Os08g0451000 – Conserved oligomeric Golgi complex subunit 3 in Oryza sativa

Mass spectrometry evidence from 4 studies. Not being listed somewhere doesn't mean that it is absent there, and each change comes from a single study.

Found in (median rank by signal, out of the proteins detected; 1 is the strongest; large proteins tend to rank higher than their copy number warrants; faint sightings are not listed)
seed; no. 2200 of 6000 (1 study)
seedling; no. 2800 of 4200 (1 study)
leaf; no. 4100 of 7500 (3 studies, 2600 to 4300)